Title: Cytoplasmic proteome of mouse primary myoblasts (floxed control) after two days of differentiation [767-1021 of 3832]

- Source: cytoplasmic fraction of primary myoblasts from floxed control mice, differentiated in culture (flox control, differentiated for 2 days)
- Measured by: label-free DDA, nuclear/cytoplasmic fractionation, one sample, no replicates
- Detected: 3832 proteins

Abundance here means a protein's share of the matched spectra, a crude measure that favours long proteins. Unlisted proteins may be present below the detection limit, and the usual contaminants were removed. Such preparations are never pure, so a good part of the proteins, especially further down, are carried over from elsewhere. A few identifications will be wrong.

767. Cdh11 [P55288]  0.034%, known location: cell membrane
768. Dnajc3 [Q91YW3]  0.034%, known location: endoplasmic reticulum
769. Rps16 [P14131]  0.034%, known location: cytoplasm and nucleus
770. Slk [O54988]  0.034%, known location: cytoplasm
771. Gapvd1 [Q6PAR5]  0.034%, known location: membrane and endosome
772. Tbcd [Q8BYA0]  0.034%, known location: cell junction and tight junction
773. Snx4 [Q91YJ2]  0.034%, known location: early endosome and early endosome membrane
774. Ergic1 [Q9DC16]  0.034%, known location: endoplasmic reticulum and Golgi
775. Mroh1 [E0CZ22]  0.034%, known location: lysosome
776. Lrrfip1 [Q3UZ39]  0.034%, known location: nucleus and cytoplasm
777. Strn [O55106]  0.034%, known location: cytoplasm and membrane
778. Acta2 [P62737]  0.034%, known location: cytoplasm and cytoskeleton
779. Relch [Q148V7]  0.032%, known location: recycling endosome and Golgi
780. Aifm1 [Q9Z0X1]  0.032%, known location: mitochondrion and cytoplasm
781. Ywhab [Q9CQV8]  0.032%, known location: cytoplasm and melanosome
782. Gba1 [P17439]  0.032%, known location: lysosome
783. Bgn [P28653]  0.032%, known location: secreted and extracellular space
784. Ripk3 [Q9QZL0]  0.032%, known location: cytoplasm and cytosol
785. Cbr1 [P48758]  0.032%, known location: cytoplasm
786. Nln [Q91YP2]  0.032%, known location: mitochondrion and cytoplasm
787. Tm9sf3 [Q9ET30]  0.032%, known location: membrane
788. Fhl3 [Q9R059]  0.032%, known location: nucleus and cytoplasm
789. Hgs [Q99LI8]  0.032%, known location: cytoplasm and early endosome membrane
790. Clint1 [Q99KN9]  0.032%, known location: cytoplasm and perinuclear region
791. Psme2 [P97372]  0.032%
792. Prdx4 [O08807]  0.032%, known location: cytoplasm and endoplasmic reticulum
793. Jup [Q02257]  0.032%, known location: cell junction and adherens junction
794. Rpl23 [P62830]  0.032%, known location: cytoplasm
795. Pcca [Q91ZA3]  0.032%, known location: mitochondrion
796. Rps11 [P62281]  0.032%, known location: cytoplasm and nucleus
797. Abce1 [P61222]  0.032%, known location: cytoplasm and mitochondrion
798. Postn [Q62009]  0.032%, known location: Golgi and secreted
799. Ube4b [Q9ES00]  0.032%, known location: cytoplasm and nucleus
800. Tjp1 [P39447]  0.032%, known location: cell membrane and cell junction
801. Acaa1a [Q921H8]  0.032%, known location: peroxisome
802. Diaph1 [O08808]  0.032%, known location: cell membrane and cell projection
803. Glb1 [P23780]  0.032%, known location: lysosome
804. Rpl6 [P47911]  0.032%, known location: cytoplasm and cytosol
805. Nme2 [Q01768]  0.032%, known location: cytoplasm and cell projection
806. Septin7 [O55131]  0.032%, known location: cytoplasm and chromosome
807. Slc44a2 [Q8BY89]  0.032%, known location: cell membrane and mitochondrion
808. Emc1 [Q8C7X2]  0.032%, known location: endoplasmic reticulum
809. Me1 [P06801]  0.032%, known location: cytoplasm
810. Kank2 [Q8BX02]  0.032%, known location: cytoplasm and mitochondrion
811. Clic4 [Q9QYB1]  0.032%, known location: cytoplasm and cytoskeleton
812. Akr1b8 [P45377]  0.032%, known location: cytoplasm
813. Stam2 [O88811]  0.032%, known location: cytoplasm and early endosome membrane
814. Nsfl1c [Q9CZ44]  0.032%, known location: nucleus and Golgi
815. Rragc [Q99K70]  0.032%, known location: cytoplasm and nucleus
816. Pbxip1 [Q3TVI8]  0.032%, known location: cytoplasm and cytoskeleton
817. Nt5dc2 [A0A2I3BR81]  0.032%
818. Nrp1 [P97333]  0.032%, known location: mitochondrion and cell membrane
819. Sorcs2 [Q9EPR5]  0.032%, known location: cell membrane and cell projection
820. Anxa4 [P97429]  0.032%, known location: zymogen granule membrane
821. Nt5c2 [Q3V1L4]  0.032%, known location: cytoplasm and cytosol
822. Naglu [O88325]  0.032%
823. Csnk2a1 [Q60737]  0.032%, known location: nucleus
824. Pabpc4 [Q99LF8]  0.032%
825. Myo1b [P46735]  0.032%
826. Cacna2d1 [O08532]  0.032%, known location: membrane and cell membrane
827. Myl12a [Q6ZWQ9]  0.032%
828. Acot2 [Q9QYR9]  0.032%, known location: mitochondrion
829. Tns1 [E9Q0S6]  0.032%, known location: cell surface and cell junction
830. Rpl37a [P61514]  0.032%, known location: cytoplasm
831. Dync1li2 [Q6PDL0]  0.032%, known location: cytoplasm and cytoskeleton
832. Naalad2 [Q9CZR2]  0.032%, known location: cell membrane
833. Atp1b3 [P97370]  0.032%, known location: apical cell membrane and basolateral cell membrane
834. Sod1 [P08228]  0.032%, known location: cytoplasm and nucleus
835. Glo1 [Q9CPU0]  0.032%
836. Rps15a [P62245]  0.03%, known location: cytoplasm and nucleus
837. Arhgap1 [Q5FWK3]  0.03%, known location: cytoplasm
838. Ada [P03958]  0.03%, known location: cell membrane and cell junction
839. Psmd5 [Q8BJY1]  0.03%
840. Khsrp [Q3U0V1]  0.03%, known location: nucleus and cytoplasm
841. Golga5 [Q9QYE6]  0.03%, known location: Golgi
842. Heatr5a [Q5PRF0]  0.03%
843. Erc1 [Q99MI1]  0.03%, known location: cytoplasm and cytoskeleton
844. Ptcd3 [Q14C51]  0.03%, known location: mitochondrion
845. Txnl1 [Q8CDN6]  0.03%, known location: cytoplasm and nucleus
846. Scpep1 [Q920A5]  0.03%, known location: secreted
847. Sh3bgrl [Q9JJU8]  0.03%, known location: cytoplasm and cytosol
848. Rad23b [P54728]  0.03%, known location: nucleus and cytoplasm
849. Clpx [Q9JHS4]  0.03%, known location: mitochondrion
850. Adss1 [P28650]  0.03%, known location: cytoplasm and membrane
851. Septin9 [Q80UG5]  0.03%, known location: cytoplasm and cytoskeleton
852. Cyp51a1 [Q8K0C4]  0.03%, known location: endoplasmic reticulum and microsome membrane
853. Pdlim3 [O70209]  0.03%, known location: cytoplasm and myofibril
854. Eif5 [P59325]  0.03%, known location: cytoplasm
855. Inf2 [Q0GNC1]  0.03%, known location: cytoplasm and perinuclear region
856. Lamc1 [P02468]  0.03%, known location: secreted and extracellular space
857. Abcf1 [Q6P542]  0.03%, known location: cytoplasm and nucleus
858. Il6st [Q00560]  0.03%, known location: cell membrane
859. Suclg1 [Q9WUM5]  0.03%, known location: mitochondrion
860. Atp6v1h [Q8BVE3]  0.03%, known location: cytoplasmic vesicle and clathrin-coated vesicle membrane
861. Cope [O89079]  0.03%, known location: cytoplasm and Golgi
862. Psma5 [Q9Z2U1]  0.03%, known location: cytoplasm and nucleus
863. Supt5h [O55201]  0.03%, known location: nucleus
864. Camk2d [Q6PHZ2]  0.03%, known location: cell membrane and sarcolemma
865. Gatd3 [Q9D172]  0.03%, known location: mitochondrion
866. Aldh6a1 [Q9EQ20]  0.03%, known location: mitochondrion
867. Maoa [Q64133]  0.03%, known location: mitochondrion
868. Uqcrc1 [Q9CZ13]  0.03%, known location: mitochondrion
869. Ppp1cc [P63087]  0.03%, known location: cytoplasm and nucleus
870. Marcks [P26645]  0.03%, known location: cell membrane and cytoplasm
871. Oxct1 [Q9D0K2]  0.03%, known location: mitochondrion
872. Ikbip [Q9DBZ1]  0.03%, known location: endoplasmic reticulum
873. Hspg2 [Q05793]  0.03%, known location: secreted and extracellular space
874. Blmh [Q8R016]  0.03%, known location: cytoplasm and cytoplasmic granule
875. Psap [Q61207]  0.03%, known location: secreted and lysosome
876. Cog1 [Q9Z160]  0.03%, known location: Golgi
877. Lss [Q8BLN5]  0.03%, known location: endoplasmic reticulum
878. Ano6 [Q6P9J9]  0.03%, known location: cell membrane
879. Sqstm1 [Q64337]  0.03%, known location: cytoplasmic vesicle and autophagosome
880. Dnajc7 [Q9QYI3]  0.03%, known location: cytoplasm and nucleus
881. Ptpn12 [P35831]  0.03%, known location: cytoplasm and cell junction
882. Ak1 [Q9R0Y5]  0.03%, known location: cytoplasm
883. Poglut3 [G5E897]  0.03%, known location: endoplasmic reticulum
884. Cdc42 [P60766]  0.03%, known location: cell membrane and midbody
885. Bcat2 [O35855]  0.03%, known location: mitochondrion
886. Bag6 [Q9Z1R2]  0.03%, known location: cytoplasm and cytosol
887. Lrrc47 [Q505F5]  0.03%
888. Loxl3 [Q9Z175]  0.03%, known location: secreted and extracellular space
889. Col5a1 [O88207]  0.03%, known location: secreted and extracellular space
890. Xpo5 [Q924C1]  0.03%, known location: nucleus and cytoplasm
891. Hexb [P20060]  0.03%, known location: lysosome and cytoplasmic vesicle
892. Arpc2 [Q9CVB6]  0.03%, known location: cytoplasm and cytoskeleton
893. Ptpn11 [P35235]  0.03%, known location: cytoplasm
894. Arf1 [P84078]  0.03%, known location: Golgi and synapse
895. Rplp0 [P14869]  0.03%, known location: nucleus and cytoplasm
896. Erp29 [P57759]  0.03%, known location: endoplasmic reticulum and melanosome
897. Lmcd1 [Q8VEE1]  0.03%, known location: cytoplasm and nucleus
898. Casq2 [O09161]  0.03%, known location: sarcoplasmic reticulum lumen
899. Srp54 [P14576]  0.03%, known location: nucleus and cytoplasm
900. Cox4i1 [P19783]  0.03%, known location: mitochondrion
901. Plin3 [Q9DBG5]  0.029%, known location: lipid droplet and endosome membrane
902. Colec12 [Q8K4Q8]  0.029%, known location: membrane
903. Gdi1 [P50396]  0.029%, known location: cytoplasm and Golgi
904. Rps18 [P62270]  0.029%, known location: cytoplasm
905. Sfxn3 [Q91V61]  0.029%, known location: mitochondrion
906. Lasp1 [Q61792]  0.029%, known location: cytoplasm and cell cortex
907. Mrpl37 [Q921S7]  0.029%, known location: mitochondrion
908. Eogt [Q8BYW9]  0.029%, known location: endoplasmic reticulum
909. Srpra [Q9DBG7]  0.029%, known location: endoplasmic reticulum
910. Usp19 [Q3UJD6]  0.029%, known location: endoplasmic reticulum
911. Nek9 [Q8K1R7]  0.029%, known location: cytoplasm and nucleus
912. Snx7 [Q9CY18]  0.029%, known location: early endosome membrane
913. Tmed9 [Q99KF1]  0.029%, known location: endoplasmic reticulum and Golgi
914. Rab18 [P35293]  0.029%, known location: endoplasmic reticulum and Golgi
915. Acads [Q07417]  0.029%, known location: mitochondrion
916. Txn [P10639]  0.029%, known location: nucleus and cytoplasm
917. Gopc [Q8BH60]  0.029%, known location: cytoplasm and Golgi
918. Mdh1 [P14152]  0.029%, known location: cytoplasm and cytosol
919. Lima1 [Q9ERG0]  0.029%, known location: cytoplasm and cell junction
920. Dld [O08749]  0.029%, known location: mitochondrion and nucleus
921. Flot1 [O08917]  0.029%, known location: cell membrane and endosome
922. Pcyox1 [Q9CQF9]  0.029%, known location: lysosome
923. Skp1 [Q9WTX5]  0.029%
924. Aldh9a1 [Q9JLJ2]  0.029%, known location: cytoplasm and cytosol
925. Prune1 [Q8BIW1]  0.029%, known location: cytoplasm and nucleus
926. Eif4b [Q8BGD9]  0.029%
927. Pak2 [Q8CIN4]  0.029%, known location: cytoplasm and nucleus
928. Sh3glb1 [Q9JK48]  0.029%, known location: cytoplasm and Golgi
929. Sar1b [Q9CQC9]  0.029%, known location: endoplasmic reticulum and Golgi
930. Vps26a [P40336]  0.029%, known location: cytoplasm and endosome membrane
931. Ddx5 [Q61656]  0.029%, known location: nucleus and nucleolus
932. Pmpcb [Q9CXT8]  0.029%, known location: mitochondrion
933. Efl1 [Q8C0D5]  0.029%
934. Mapre1 [Q61166]  0.029%, known location: cytoplasm and cytoskeleton
935. Surf4 [Q64310]  0.029%, known location: endoplasmic reticulum and Golgi
936. Gne [Q91WG8]  0.029%, known location: cytoplasm and cytosol
937. Cog3 [Q8CI04]  0.029%, known location: Golgi
938. Atxn2l [Q7TQH0]  0.029%, known location: membrane and cytoplasm
939. Cnpy4 [Q8BQ47]  0.029%, known location: secreted
940. Pik3r4 [Q8VD65]  0.029%, known location: late endosome and cytoplasmic vesicle
941. Trnt1 [Q8K1J6]  0.029%, known location: mitochondrion and cytoplasm
942. Nae1 [Q8VBW6]  0.029%, known location: cell membrane
943. Aco1 [P28271]  0.029%, known location: cytoplasm and cytosol
944. Aldh7a1 [Q9DBF1]  0.029%, known location: cytoplasm and cytosol
945. Ptpn1 [P35821]  0.029%, known location: endoplasmic reticulum
946. Lcp1 [Q61233]  0.029%, known location: cytoplasm and cytoskeleton
947. Git1 [Q68FF6]  0.029%, known location: cytoplasm and presynapse
948. Abcf2 [Q99LE6]  0.029%
949. Ppp3ca [P63328]  0.029%, known location: cytoplasm and cell membrane
950. Tgm2 [P21981]  0.029%, known location: cytoplasm and cytosol
951. Xpo7 [Q9EPK7]  0.029%, known location: cytoplasm and nucleus
952. Nid1 [P10493]  0.029%, known location: secreted and extracellular space
953. Gpc1 [Q9QZF2]  0.029%, known location: cell membrane and endosome
954. Acadm [P45952]  0.029%, known location: mitochondrion
955. Galk1 [Q9R0N0]  0.029%
956. Sgta [Q8BJU0]  0.029%, known location: cytoplasm and nucleus
957. Rps6 [P62754]  0.029%, known location: cytoplasm and nucleus
958. Gfm1 [Q8K0D5]  0.029%, known location: mitochondrion
959. H2-D1 [P01899]  0.029%, known location: membrane
960. Ssb [P32067]  0.029%, known location: nucleus
961. Taok1 [Q5F2E8]  0.029%, known location: cytoplasm
962. Cul4a [Q3TCH7]  0.029%
963. Ccdc93 [Q7TQK5]  0.029%, known location: early endosome
964. Maged2 [Q3TFU3]  0.029%
965. Sec23b [Q9D662]  0.029%, known location: cytoplasmic vesicle and copii-coated vesicle membrane
966. Trim25 [Q61510]  0.029%, known location: cytoplasm and stress granule
967. Tmx3 [Q8BXZ1]  0.029%, known location: endoplasmic reticulum
968. Ssrp1 [Q08943]  0.029%, known location: nucleus and chromosome
969. Galnt2 [Q6PB93]  0.029%, known location: Golgi and secreted
970. gag-pol [Q1W5W7]  0.029%
971. Gps1 [Q99LD4]  0.029%, known location: cytoplasm and nucleus
972. Basp1 [Q91XV3]  0.029%, known location: cell membrane and cell projection
973. Snx9 [Q91VH2]  0.029%, known location: cytoplasmic vesicle membrane and cell membrane
974. Nploc4 [P60670]  0.027%, known location: cytoplasm and cytosol
975. Pycr2 [Q922Q4]  0.027%, known location: cytoplasm and mitochondrion
976. Rps17 [P63276]  0.027%, known location: cytoplasm and nucleus
977. Eif3g [Q9Z1D1]  0.027%, known location: cytoplasm and nucleus
978. Pex5 [O09012]  0.027%, known location: cytoplasm and cytosol
979. Eps15l1 [Q60902]  0.027%, known location: cell membrane and nucleus
980. Eif3f [Q9DCH4]  0.027%, known location: cytoplasm
981. Mpp1 [P70290]  0.027%, known location: cell membrane and cell projection
982. Ppp1r7 [Q3UM45]  0.027%, known location: nucleus
983. Tnpo3 [Q6P2B1]  0.027%, known location: nucleus and cytoplasm
984. Mtpn [P62774]  0.027%, known location: cytoplasm and nucleus
985. Xpot [Q9CRT8]  0.027%, known location: nucleus and cytoplasm
986. Otub1 [Q7TQI3]  0.027%, known location: cytoplasm
987. Ppfia1 [B8QI33]  0.027%
988. Adpgk [Q8VDL4]  0.027%, known location: secreted
989. Mif [P34884]  0.027%, known location: secreted and cytoplasm
990. Sod2 [P09671]  0.027%, known location: mitochondrion
991. Ube2k [P61087]  0.027%, known location: cytoplasm
992. Plbd2 [Q3TCN2]  0.027%, known location: lysosome
993. Cdh2 [P15116]  0.027%, known location: cell membrane and sarcolemma
994. Snx6 [Q6P8X1]  0.027%, known location: early endosome membrane and cytoplasmic vesicle
995. Dcakd [Q8BHC4]  0.027%
996. Ptbp1 [P17225]  0.027%, known location: nucleus
997. Psmd7 [P26516]  0.027%
998. Ywhaq [P68254]  0.027%, known location: cytoplasm
999. Cnn2 [Q08093]  0.027%
1000. Cygb [Q9CX80]  0.027%, known location: cytoplasm and nucleus
1001. Mapk3 [Q63844]  0.027%, known location: cytoplasm and nucleus
1002. Impact [O55091]  0.027%, known location: cytoplasm
1003. Rras2 [P62071]  0.027%, known location: cell membrane and Golgi
1004. Gstm1 [P10649]  0.027%, known location: cytoplasm
1005. Thy1 [P01831]  0.027%, known location: cell membrane
1006. Erlin2 [Q8BFZ9]  0.027%, known location: endoplasmic reticulum
1007. Cops2 [P61202]  0.027%, known location: cytoplasm and nucleus
1008. Septin11 [Q8C1B7]  0.027%, known location: cytoplasm and cytoskeleton
1009. Apmap [Q9D7N9]  0.027%, known location: membrane
1010. Acadsb [Q9DBL1]  0.027%, known location: mitochondrion
1011. Ddx6 [P54823]  0.027%, known location: cytoplasm and p-body
1012. Eif4a2 [P10630]  0.027%
1013. Ubap2l [Q80X50]  0.027%, known location: nucleus and chromosome
1014. Thbs2 [Q03350]  0.027%
1015. Plcb3 [P51432]  0.027%, known location: cytoplasm and membrane
1016. Serpinb1a [Q9D154]  0.027%, known location: secreted and cytoplasm
1017. Ptges3 [Q9R0Q7]  0.027%, known location: cytoplasm
1018. Ccdc6 [D3YZP9]  0.027%, known location: cytoplasm and cytoskeleton
1019. Asl [Q91YI0]  0.027%
1020. Actr2 [P61161]  0.027%, known location: cytoplasm and cytoskeleton
1021. Grhpr [Q91Z53]  0.027%